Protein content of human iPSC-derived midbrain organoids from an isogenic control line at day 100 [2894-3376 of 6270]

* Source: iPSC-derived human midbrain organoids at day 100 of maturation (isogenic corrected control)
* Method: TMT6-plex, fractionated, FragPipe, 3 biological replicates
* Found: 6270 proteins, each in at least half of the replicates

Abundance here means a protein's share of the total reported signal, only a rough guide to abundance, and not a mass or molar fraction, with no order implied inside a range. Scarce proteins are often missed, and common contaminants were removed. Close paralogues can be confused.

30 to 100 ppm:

| gene | protein name |
| --- | --- |
| AACS | Acetoacetyl-CoA synthetase |
| ABCC1 | Multidrug resistance-associated protein 1 |
| ABL1 | Tyrosine-protein kinase ABL1 |
| ABRAXAS2 | BRISC complex subunit Abraxas 2 |
| ACAD11 | Acyl-CoA dehydrogenase family member 11 |
| ACAD8 | Isobutyryl-CoA dehydrogenase, mitochondrial |
| ACY1 | Aminoacylase-1 |
| ADAMTS7 | A disintegrin and metalloproteinase with thrombospondin motifs 7 |
| ADAP1 | Arf-GAP with dual PH domain-containing protein 1 |
| ADPGK | ADP-dependent glucokinase |
| AGO1 | Protein argonaute-1 |
| AGPAT4 | 1-acyl-sn-glycerol-3-phosphate acyltransferase delta |
| AHCTF1 | Protein ELYS |
| AIP | AH receptor-interacting protein |
| AKAP8L | A-kinase anchor protein 8-like |
| ALG2 | Alpha-1,3/1,6-mannosyltransferase ALG2 |
| ANAPC10 | Anaphase-promoting complex subunit 10 |
| ANKRD17 | Ankyrin repeat domain-containing protein 17 |
| ANKRD50 | Ankyrin repeat domain-containing protein 50 |
| ANKS1A | Ankyrin repeat and SAM domain-containing protein 1A |
| ANXA3 | Annexin A3 |
| AP3S1 | AP-3 complex subunit sigma-1 |
| APOOL | MICOS complex subunit MIC27 |
| AQR | RNA helicase aquarius |
| ARHGAP24 | Rho GTPase-activating protein 24 |
| ARHGEF1 | Rho guanine nucleotide exchange factor 1 |
| ARHGEF12 | Rho guanine nucleotide exchange factor 12 |
| ARHGEF17 | Rho guanine nucleotide exchange factor 17 |
| ARHGEF40 | Rho guanine nucleotide exchange factor 40 |
| ARID1A | AT-rich interactive domain-containing protein 1A |
| ARL6IP6 | ADP-ribosylation factor-like protein 6-interacting protein 6 |
| ARMC1 | Armadillo repeat-containing protein 1 |
| ARMC8 | Armadillo repeat-containing protein 8 |
| ARMCX3 | Armadillo repeat-containing X-linked protein 3 |
| ARPC5L | Actin-related protein 2/3 complex subunit 5-like protein |
| ASAP3 | Arf-GAP with SH3 domain, ANK repeat and PH domain-containing protein 3 |
| ATAT1 | Alpha-tubulin N-acetyltransferase 1 |
| ATE1 | Arginyl-tRNA--protein transferase 1 |
| ATG3 | Ubiquitin-like-conjugating enzyme ATG3 |
| ATL2 | Atlastin-2 |
| ATP6AP2 | Renin receptor |
| ATP6V0C | V-type proton ATPase 16 kDa proteolipid subunit c |
| ATP6V1G2 | V-type proton ATPase subunit G 2 |
| ATP9A | Probable phospholipid-transporting ATPase IIA |
| ATRX | Transcriptional regulator ATRX |
| B4GALT4 | Beta-1,4-galactosyltransferase 4 |
| BAG1 | BAG family molecular chaperone regulator 1 |
| BANF1 | Barrier-to-autointegration factor |
| BOP1 | Ribosome biogenesis protein BOP1 |
| BRD2 | Bromodomain-containing protein 2 |
| BTBD17 | BTB/POZ domain-containing protein 17 |
| BYSL | Bystin |
| C1orf198 | Uncharacterized protein C1orf198 |
| C2CD5 | C2 domain-containing protein 5 |
| CAMK1 | Calcium/calmodulin-dependent protein kinase type 1 |
| CAMSAP1 | Calmodulin-regulated spectrin-associated protein 1 |
| CBX3 | Chromobox protein homolog 3 |
| CD109 | CD109 antigen |
| CD2AP | CD2-associated protein |
| CD34 | Hematopoietic progenitor cell antigen CD34 |
| CD82 | CD82 antigen |
| CD99 | CD99 antigen |
| CDC23 | Cell division cycle protein 23 homolog |
| CDC27 | Cell division cycle protein 27 homolog |
| CDH1 | Cadherin-1 |
| CDH2 | Cadherin-2 |
| CERS2 | Ceramide synthase 2 |
| CHAD | Chondroadherin |
| CHMP3 | Charged multivesicular body protein 3 |
| CHMP6 | Charged multivesicular body protein 6 |
| CHPF2 | Chondroitin sulfate glucuronyltransferase |
| CLPTM1 | Putative lipid scramblase CLPTM1 |
| CLPX | ATP-dependent clpX-like chaperone, mitochondrial |
| CLTB | Clathrin light chain B |
| CLYBL | Citramalyl-CoA lyase, mitochondrial |
| CMIP | C-Maf-inducing protein |
| CMPK1 | UMP-CMP kinase |
| CNOT4 | CCR4-NOT transcription complex subunit 4 |
| CNTFR | Ciliary neurotrophic factor receptor subunit alpha |
| COG2 | Conserved oligomeric Golgi complex subunit 2 |
| COG8 | Conserved oligomeric Golgi complex subunit 8 |
| COL9A3 | Collagen alpha-3(IX) chain |
| COPZ2 | Coatomer subunit zeta-2 |
| COX6C | Cytochrome c oxidase subunit 6C |
| CPOX | Oxygen-dependent coproporphyrinogen-III oxidase, mitochondrial |
| CPQ | Carboxypeptidase Q |
| CPSF2 | Cleavage and polyadenylation specificity factor subunit 2 |
| CPSF3 | Cleavage and polyadenylation specificity factor subunit 3 |
| CPVL | Probable serine carboxypeptidase CPVL |
| CRBN | Protein cereblon |
| CRNKL1 | Crooked neck-like protein 1 |
| CSTB | Cystatin-B |
| CTBS | Di-N-acetylchitobiase |
| CTTNBP2NL | CTTNBP2 N-terminal-like protein |
| CUX1 | Homeobox protein cut-like 1 |
| CXCL14 | C-X-C motif chemokine 14 |
| CYCS | Cytochrome c |
| CYP51A1 | Lanosterol 14-alpha demethylase |
| CYRIA | CYFIP-related Rac1 interactor A |
| CZIB | CXXC motif containing zinc binding protein |
| DAB2IP | Disabled homolog 2-interacting protein |
| DCTD | Deoxycytidylate deaminase |
| DDRGK1 | DDRGK domain-containing protein 1 |
| DDX19B | ATP-dependent RNA helicase DDX19B |
| DDX20 | Probable ATP-dependent RNA helicase DDX20 |
| DNAJC1 | DnaJ homolog subfamily C member 1 |
| DNAJC17 | DnaJ homolog subfamily C member 17 |
| DNAJC2 | DnaJ homolog subfamily C member 2 |
| DNAJC9 | DnaJ homolog subfamily C member 9 |
| DTYMK | Thymidylate kinase |
| DVL2 | Segment polarity protein dishevelled homolog DVL-2 |
| EARS2 | Nondiscriminating glutamyl-tRNA synthetase EARS2, mitochondrial |
| ECHDC1 | Ethylmalonyl-CoA decarboxylase |
| EFEMP1 | EGF-containing fibulin-like extracellular matrix protein 1 |
| EHBP1L1 | EH domain-binding protein 1-like protein 1 |
| EIF2AK4 | eIF-2-alpha kinase GCN2 |
| EIF2B5 | Translation initiation factor eIF2B subunit epsilon |
| EIF3F | Eukaryotic translation initiation factor 3 subunit F |
| EIF4E | Eukaryotic translation initiation factor 4E |
| ELMO1 | Engulfment and cell motility protein 1 |
| ELOA | Elongin-A |
| ELOB | Elongin-B |
| EMC7 | Endoplasmic reticulum membrane protein complex subunit 7 |
| EMG1 | Ribosomal RNA small subunit methyltransferase NEP1 |
| EPN1 | Epsin-1 |
| EPPK1 | Epiplakin |
| ERBIN | Erbin |
| ERCC2 | General transcription and DNA repair factor IIH helicase subunit XPD |
| EVI5L | EVI5-like protein |
| EXOC6B | Exocyst complex component 6B |
| EXOSC1 | Exosome complex component CSL4 |
| FAF1 | FAS-associated factor 1 |
| FAH | Fumarylacetoacetase |
| FAM169A | Soluble lamin-associated protein of 75 kDa |
| FAM210A | Protein FAM210A |
| FAM3C | Protein FAM3C |
| FAT1 | Protocadherin Fat 1 |
| FBLL1 | RNA 2'-O-methyltransferase FBLL1 |
| FBXL20 | F-box/LRR-repeat protein 20 |
| FDFT1 | Squalene synthase |
| FGFBP3 | Fibroblast growth factor-binding protein 3 |
| FHL2 | Four and a half LIM domains protein 2 |
| FIBIN | Fin bud initiation factor homolog |
| FIP1L1 | Pre-mRNA 3'-end-processing factor FIP1 |
| FKBP11 | Peptidyl-prolyl cis-trans isomerase FKBP11 |
| FRZB | Secreted frizzled-related protein 3 |
| FUNDC2 | FUN14 domain-containing protein 2 |
| GABARAPL2 | Gamma-aminobutyric acid receptor-associated protein-like 2 |
| GALC | Galactocerebrosidase |
| GALNT1 | Polypeptide N-acetylgalactosaminyltransferase 1 |
| GATAD2B | Transcriptional repressor p66-beta |
| GCLC | Glutamate--cysteine ligase catalytic subunit |
| GDF6 | Growth/differentiation factor 6 |
| GDPD1 | Lysophospholipase D GDPD1 |
| GFPT2 | Glutamine--fructose-6-phosphate aminotransferase [isomerizing] 2 |
| GHITM | Growth hormone-inducible transmembrane protein |
| GLIPR2 | Golgi-associated plant pathogenesis-related protein 1 |
| GLMN | Glomulin |
| GLRX3 | Glutaredoxin-3 |
| GNAI3 | Guanine nucleotide-binding protein G(i) subunit alpha-3 |
| GNPAT | Dihydroxyacetone phosphate acyltransferase |
| GNPNAT1 | Glucosamine 6-phosphate N-acetyltransferase |
| GOLM2 | Protein GOLM2 |
| GPC6 | Glypican-6 |
| GPCPD1 | Glycerophosphocholine phosphodiesterase GPCPD1 |
| GRB2 | Growth factor receptor-bound protein 2 |
| GRK2 | Beta-adrenergic receptor kinase 1 |
| GTF3C2 | General transcription factor 3C polypeptide 2 |
| GTF3C5 | General transcription factor 3C polypeptide 5 |
| GYG1 | Glycogenin-1 |
| H2AZ1 | Histone H2A.Z |
| HABP4 | Intracellular hyaluronan-binding protein 4 |
| HACD2 | Very-long-chain (3R)-3-hydroxyacyl-CoA dehydratase 2 |
| HDAC4 | Histone deacetylase 4 |
| HDHD5 | Haloacid dehalogenase-like hydrolase domain-containing 5 |
| HINT1 | Adenosine 5'-monophosphoramidase HINT1 |
| HMGN3 | High mobility group nucleosome-binding domain-containing protein 3 |
| HNMT | Histamine N-methyltransferase |
| HPF1 | Histone PARylation factor 1 |
| HRC | Sarcoplasmic reticulum histidine-rich calcium-binding protein |
| HSDL1 | Inactive hydroxysteroid dehydrogenase-like protein 1 |
| IDI1 | Isopentenyl-diphosphate Delta-isomerase 1 |
| IFIT1 | Antiviral innate immune response effector IFIT1 |
| IFIT5 | Interferon-induced protein with tetratricopeptide repeats 5 |
| IFT27 | Intraflagellar transport protein 27 homolog |
| IGDCC4 | Immunoglobulin superfamily DCC subclass member 4 |
| IGFBP3 | Insulin-like growth factor-binding protein 3 |
| IGSF3 | Immunoglobulin superfamily member 3 |
| IMPDH1 | Inosine-5'-monophosphate dehydrogenase 1 |
| IRGQ | Immunity-related GTPase family Q protein |
| ITFG1 | T-cell immunomodulatory protein |
| ITGB3 | Integrin beta-3 |
| ITGB8 | Integrin beta-8 |
| JPH1 | Junctophilin-1 |
| KHDRBS3 | KH domain-containing, RNA-binding, signal transduction-associated protein 3 |
| KLHL40 | Kelch-like protein 40 |
| KSR1 | Kinase suppressor of Ras 1 |
| LACTB | Serine beta-lactamase-like protein LACTB, mitochondrial |
| LGMN | Legumain |
| LIN7C | Protein lin-7 homolog C |
| LMAN2L | VIP36-like protein |
| LMO7 | LIM domain only protein 7 |
| LNPK | Endoplasmic reticulum junction formation protein lunapark |
| LOX | Protein-lysine 6-oxidase |
| LOXL3 | Lysyl oxidase homolog 3 |
| LPAR1 | Lysophosphatidic acid receptor 1 |
| LPCAT2 | Lysophosphatidylcholine acyltransferase 2 |
| LRRFIP1 | Leucine-rich repeat flightless-interacting protein 1 |
| LSM14A | Protein LSM14 homolog A |
| LSM8 | U6 snRNA-associated Sm-like protein LSm8 |
| LTN1 | E3 ubiquitin-protein ligase listerin |
| LUC7L3 | Luc7-like protein 3 |
| LYAR | Cell growth-regulating nucleolar protein |
| MAGOH | Protein mago nashi homolog |
| MAIP1 | m-AAA protease-interacting protein 1, mitochondrial |
| MAPKAP1 | Target of rapamycin complex 2 subunit MAPKAP1 |
| MARCKSL1 | MARCKS-related protein |
| MAT2B | Methionine adenosyltransferase 2 subunit beta |
| MBD3 | Methyl-CpG-binding domain protein 3 |
| MCM3 | DNA replication licensing factor MCM3 |
| MDC1 | Mediator of DNA damage checkpoint protein 1 |
| MECR | Enoyl-[acyl-carrier-protein] reductase, mitochondrial |
| MEPCE | 7SK snRNA methylphosphate capping enzyme |
| MEX3A | RNA-binding protein MEX3A |
| MFN2 | Mitofusin-2 |
| MICALL1 | MICAL-like protein 1 |
| MIF | Macrophage migration inhibitory factor |
| MOB4 | MOB-like protein phocein |
| MORC2 | ATPase MORC2 |
| MPI | Mannose-6-phosphate isomerase |
| MPST | 3-mercaptopyruvate sulfurtransferase |
| MPZL1 | Myelin protein zero-like protein 1 |
| MRPL1 | Large ribosomal subunit protein uL1m |
| MRPL21 | Large ribosomal subunit protein bL21m |
| MRPL22 | Large ribosomal subunit protein uL22m |
| MRPL48 | Large ribosomal subunit protein mL48 |
| MRPS28 | Small ribosomal subunit protein bS1m |
| MRPS5 | Small ribosomal subunit protein uS5m |
| MRRF | Ribosome-recycling factor, mitochondrial |
| MTIF2 | Translation initiation factor IF-2, mitochondrial |
| MTX3 | Metaxin-3 |
| NAA10 | N-alpha-acetyltransferase 10 |
| NAB2 | NGFI-A-binding protein 2 |
| NAXE | NAD(P)H-hydrate epimerase |
| NBEA | Neurobeachin |
| NBN | Nibrin |
| NCBP2 | Nuclear cap-binding protein subunit 2 |
| NCK2 | Cytoplasmic protein NCK2 |
| NDUFA6 | NADH dehydrogenase [ubiquinone] 1 alpha subcomplex subunit 6 |
| NDUFA9 | NADH dehydrogenase [ubiquinone] 1 alpha subcomplex subunit 9, mitochondrial |
| NDUFAF4 | NADH dehydrogenase [ubiquinone] 1 alpha subcomplex assembly factor 4 |
| NDUFB5 | NADH dehydrogenase [ubiquinone] 1 beta subcomplex subunit 5, mitochondrial |
| NDUFC2 | NADH dehydrogenase [ubiquinone] 1 subunit C2 |
| NDUFS4 | NADH dehydrogenase [ubiquinone] iron-sulfur protein 4, mitochondrial |
| NECAP2 | Adaptin ear-binding coat-associated protein 2 |
| NECTIN1 | Nectin-1 |
| NELFCD | Negative elongation factor C/D |
| NF1 | Neurofibromin |
| NOP2 | 28S rRNA (cytosine(4447)-C(5))-methyltransferase |
| NRAS | GTPase NRas |
| NRCAM | Neuronal cell adhesion molecule |
| NTMT1 | N-terminal Xaa-Pro-Lys N-methyltransferase 1 |
| NUDT11 | Diphosphoinositol polyphosphate phosphohydrolase 3-beta |
| NUP85 | Nuclear pore complex protein Nup85 |
| OGFR | Opioid growth factor receptor |
| OPCML | Opioid-binding protein/cell adhesion molecule |
| OXR1 | Oxidation resistance protein 1 |
| PAK3 | Serine/threonine-protein kinase PAK 3 |
| PAPOLA | Poly(A) polymerase alpha |
| PARD3 | Partitioning defective 3 homolog |
| PARN | Poly(A)-specific ribonuclease PARN |
| PARP4 | Protein mono-ADP-ribosyltransferase PARP4 |
| PCDHGB6 | Protocadherin gamma-B6 |
| PCID2 | PCI domain-containing protein 2 |
| PDCD4 | Programmed cell death protein 4 |
| PDE4B | 3',5'-cyclic-AMP phosphodiesterase 4B |
| PDLIM4 | PDZ and LIM domain protein 4 |
| PEA15 | Astrocytic phosphoprotein PEA-15 |
| PFKFB2 | 6-phosphofructo-2-kinase/fructose-2,6-bisphosphatase 2 |
| PGAM2 | Phosphoglycerate mutase 2 |
| PHF14 | PHD finger protein 14 |
| PHKB | Phosphorylase b kinase regulatory subunit beta |
| PI4K2A | Phosphatidylinositol 4-kinase type 2-alpha |
| PI4KB | Phosphatidylinositol 4-kinase beta |
| PIK3CA | Phosphatidylinositol 4,5-bisphosphate 3-kinase catalytic subunit alpha isoform |
| PIK3R4 | Phosphoinositide 3-kinase regulatory subunit 4 |
| PJA1 | E3 ubiquitin-protein ligase Praja-1 |
| PLXDC2 | Plexin domain-containing protein 2 |
| PM20D2 | Xaa-Arg dipeptidase |
| PNKP | Bifunctional polynucleotide phosphatase/kinase |
| PNP | Purine nucleoside phosphorylase |
| POLD3 | DNA polymerase delta subunit 3 |
| POLDIP2 | Polymerase delta-interacting protein 2 |
| PPIE | Peptidyl-prolyl cis-trans isomerase E |
| PPIH | Peptidyl-prolyl cis-trans isomerase H |
| PPM1E | Protein phosphatase 1E |
| PPP1R12C | Protein phosphatase 1 regulatory subunit 12C |
| PPP1R2 | Protein phosphatase inhibitor 2 |
| PPP2CA | Serine/threonine-protein phosphatase 2A catalytic subunit alpha isoform |
| PPP4R2 | Serine/threonine-protein phosphatase 4 regulatory subunit 2 |
| PPP4R3A | Serine/threonine-protein phosphatase 4 regulatory subunit 3A |
| PPP6R2 | Serine/threonine-protein phosphatase 6 regulatory subunit 2 |
| PPWD1 | Peptidylprolyl isomerase domain and WD repeat-containing protein 1 |
| PRAF2 | PRA1 family protein 2 |
| PREB | Guanine nucleotide-exchange factor SEC12 |
| PRNP | Major prion protein |
| PROS1 | Vitamin K-dependent protein S |
| PRPF39 | Pre-mRNA-processing factor 39 |
| PRSS12 | Neurotrypsin |
| PSMB4 | Proteasome subunit beta type-4 |
| PSMD9 | 26S proteasome non-ATPase regulatory subunit 9 |
| PTCD3 | Small ribosomal subunit protein mS39 |
| PTGIS | Prostacyclin synthase |
| PTMS | Parathymosin |
| PTPN2 | Tyrosine-protein phosphatase non-receptor type 2 |
| PUM1 | Pumilio homolog 1 |
| PWP1 | Periodic tryptophan protein 1 homolog |
| PYM1 | Partner of Y14 and mago |
| RAB11FIP5 | Rab11 family-interacting protein 5 |
| RAB12 | Ras-related protein Rab-12 |
| RAB23 | Ras-related protein Rab-23 |
| RAB2B | Ras-related protein Rab-2B |
| RAB32 | Ras-related protein Rab-32 |
| RAB5A | Ras-related protein Rab-5A |
| RAB9A | Ras-related protein Rab-9A |
| RAD21 | Double-strand-break repair protein rad21 homolog |
| RALGAPA1 | Ral GTPase-activating protein subunit alpha-1 |
| RANBP1 | Ran-specific GTPase-activating protein |
| RARRES2 | Retinoic acid receptor responder protein 2 |
| RASA1 | Ras GTPase-activating protein 1 |
| RBFOX2 | RNA binding protein fox-1 homolog 2 |
| RBM17 | Splicing factor 45 |
| RBM3 | RNA-binding protein 3 |
| RBM6 | RNA-binding protein 6 |
| RBM7 | RNA-binding protein 7 |
| RBSN | Rabenosyn-5 |
| RCOR3 | REST corepressor 3 |
| RDH11 | Retinol dehydrogenase 11 |
| RFC1 | Replication factor C subunit 1 |
| RFC2 | Replication factor C subunit 2 |
| RFC3 | Replication factor C subunit 3 |
| RFLNA | Refilin-A |
| RGS3 | Regulator of G-protein signaling 3 |
| RHOB | Rho-related GTP-binding protein RhoB |
| RIPOR1 | Rho family-interacting cell polarization regulator 1 |
| RNF20 | E3 ubiquitin-protein ligase BRE1A |
| RNF214 | RING finger protein 214 |
| RNF31 | E3 ubiquitin-protein ligase RNF31 |
| RPAP3 | RNA polymerase II-associated protein 3 |
| RPL36 | Large ribosomal subunit protein eL36 |
| RPL36AL | Ribosomal protein eL42-like |
| RPP30 | Ribonuclease P protein subunit p30 |
| RPS27 | Small ribosomal subunit protein eS27 |
| RPS6KA4 | Ribosomal protein S6 kinase alpha-4 |
| RPS6KA5 | Ribosomal protein S6 kinase alpha-5 |
| RRAGC | Ras-related GTP-binding protein C |
| RRAS | Ras-related protein R-Ras |
| RRM2B | Ribonucleoside-diphosphate reductase subunit M2 B |
| RTKN | Rhotekin |
| RTL1 | Retrotransposon-like protein 1 |
| RWDD1 | RWD domain-containing protein 1 |
| S100B | Protein S100-B |
| SARS2 | Serine--tRNA ligase, mitochondrial |
| SBF2 | Myotubularin-related protein 13 |
| SCAF8 | SR-related and CTD-associated factor 8 |
| SCG3 | Secretogranin-3 |
| SEMA7A | Semaphorin-7A |
| SERF2 | Small EDRK-rich factor 2 |
| SETD3 | Actin-histidine N-methyltransferase |
| SETD7 | Histone-lysine N-methyltransferase SETD7 |
| SIL1 | Nucleotide exchange factor SIL1 |
| SKP1 | S-phase kinase-associated protein 1 |
| SLC12A2 | Solute carrier family 12 member 2 |
| SLC27A1 | Long-chain fatty acid transport protein 1 |
| SLC30A7 | Zinc transporter 7 |
| SLC44A1 | Choline transporter-like protein 1 |
| SLC7A5 | Large neutral amino acids transporter small subunit 1 |
| SMAD4 | Mothers against decapentaplegic homolog 4 |
| SMAD5 | Mothers against decapentaplegic homolog 5 |
| SMAP2 | Stromal membrane-associated protein 2 |
| SMARCA2 | SWI/SNF-related matrix-associated actin-dependent regulator of chromatin subfamily A member 2 |
| SMG1 | Serine/threonine-protein kinase SMG1 |
| SMN1 | Survival motor neuron protein |
| SMYD3 | Histone-lysine N-methyltransferase SMYD3 |
| SNAP23 | Synaptosomal-associated protein 23 |
| SNAP29 | Synaptosomal-associated protein 29 |
| SNED1 | Sushi, nidogen and EGF-like domain-containing protein 1 |
| SOD3 | Extracellular superoxide dismutase [Cu-Zn] |
| SORCS2 | VPS10 domain-containing receptor SorCS2 |
| SORT1 | Sortilin |
| SPATA20 | Spermatogenesis-associated protein 20 |
| SPCS3 | Signal peptidase complex subunit 3 |
| SPIN1 | Spindlin-1 |
| SPOCK1 | Testican-1 |
| SPRYD4 | SPRY domain-containing protein 4 |
| SPTBN4 | Spectrin beta chain, non-erythrocytic 4 |
| SRBD1 | S1 RNA-binding domain-containing protein 1 |
| SRCIN1 | SRC kinase signaling inhibitor 1 |
| SRGAP3 | SLIT-ROBO Rho GTPase-activating protein 3 |
| SRSF5 | Serine/arginine-rich splicing factor 5 |
| SSR1 | Translocon-associated protein subunit alpha |
| STAG1 | Cohesin subunit SA-1 |
| STAT2 | Signal transducer and activator of transcription 2 |
| STK4 | Serine/threonine-protein kinase 4 |
| STX18 | Syntaxin-18 |
| STX2 | Syntaxin-2 |
| STX4 | Syntaxin-4 |
| STX5 | Syntaxin-5 |
| SULT1A1 | Sulfotransferase 1A1 |
| SUMO2 | Small ubiquitin-related modifier 2 |
| SURF1 | Surfeit locus protein 1 |
| SYNPO | Synaptopodin |
| TBC1D17 | TBC1 domain family member 17 |
| TBC1D24 | TBC1 domain family member 24 |
| TBC1D4 | TBC1 domain family member 4 |
| TBC1D5 | TBC1 domain family member 5 |
| TBCC | Tubulin-specific chaperone C |
| TBCEL | Tubulin-specific chaperone cofactor E-like protein |
| TBRG4 | FAST kinase domain-containing protein 4 |
| TCAF1 | TRPM8 channel-associated factor 1 |
| TCEA3 | Transcription elongation factor A protein 3 |
| TECPR2 | Tectonin beta-propeller repeat-containing protein 2 |
| TENM3 | Teneurin-3 |
| TGM2 | Protein-glutamine gamma-glutamyltransferase 2 |
| THOC5 | THO complex subunit 5 |
| TIMM29 | Mitochondrial import inner membrane translocase subunit Tim29 |
| TMA16 | Translation machinery-associated protein 16 |
| TMED3 | Transmembrane emp24 domain-containing protein 3 |
| TMEFF2 | Tomoregulin-2 |
| TMEM119 | Transmembrane protein 119 |
| TMEM120A | Transmembrane protein 120A |
| TMEM165 | Putative divalent cation/proton antiporter TMEM165 |
| TMEM201 | Transmembrane protein 201 |
| TMEM209 | Transmembrane protein 209 |
| TMEM33 | Transmembrane protein 33 |
| TMEM63B | Mechanosensitive cation channel TMEM63B |
| TMEM9 | Proton-transporting V-type ATPase complex assembly regulator TMEM9 |
| TMF1 | TATA element modulatory factor |
| TOMM40 | Mitochondrial import receptor subunit TOM40 homolog |
| TP53RK | EKC/KEOPS complex subunit TP53RK |
| TRAPPC11 | Trafficking protein particle complex subunit 11 |
| TRAPPC3 | Trafficking protein particle complex subunit 3 |
| TRDN | Triadin |
| TRIM3 | Tripartite motif-containing protein 3 |
| TRIM36 | E3 ubiquitin-protein ligase TRIM36 |
| TSC2 | Tuberin |
| TSC22D2 | TSC22 domain family protein 2 |
| TSEN34 | tRNA-splicing endonuclease subunit Sen34 |
| TTC19 | Tetratricopeptide repeat protein 19, mitochondrial |
| TTC7B | Tetratricopeptide repeat protein 7B |
| TTYH3 | Protein tweety homolog 3 |
| TUBGCP3 | Gamma-tubulin complex component 3 |
| TXLNG | Gamma-taxilin |
| TXNRD2 | Thioredoxin reductase 2, mitochondrial |
| UBE2V1 | Ubiquitin-conjugating enzyme E2 variant 1 |
| UBXN1 | UBX domain-containing protein 1 |
| UBXN6 | UBX domain-containing protein 6 |
| USE1 | Vesicle transport protein USE1 |
| USP4 | Ubiquitin carboxyl-terminal hydrolase 4 |
| VARS2 | Valine--tRNA ligase, mitochondrial |
| VAV2 | Guanine nucleotide exchange factor VAV2 |
| VGF | Neurosecretory protein VGF |
| VIPAS39 | Spermatogenesis-defective protein 39 homolog |
| VPS26A | Vacuolar protein sorting-associated protein 26A |
| VPS26B | Vacuolar protein sorting-associated protein 26B |
| VPS53 | Vacuolar protein sorting-associated protein 53 homolog |
| VTI1B | Vesicle transport through interaction with t-SNAREs homolog 1B |
| VWA8 | von Willebrand factor A domain-containing protein 8 |
| WASF2 | Actin-binding protein WASF2 |
| WDR43 | WD repeat-containing protein 43 |
| WDR48 | WD repeat-containing protein 48 |
| WIPI1 | WD repeat domain phosphoinositide-interacting protein 1 |
| WRNIP1 | ATPase WRNIP1 |
| XPO4 | Exportin-4 |
| XXYLT1 | Xyloside xylosyltransferase 1 |
| YTHDF2 | YTH domain-containing family protein 2 |
| ZC3H7B | Zinc finger CCCH domain-containing protein 7B |
| ZC3HC1 | Zinc finger C3HC-type protein 1 |
| ZMAT2 | Zinc finger matrin-type protein 2 |
| ZMPSTE24 | CAAX prenyl protease 1 homolog |
| ZMYM2 | Zinc finger MYM-type protein 2 |
| ZNF24 | Zinc finger protein 24 |
| ZNF598 | E3 ubiquitin-protein ligase ZNF598 |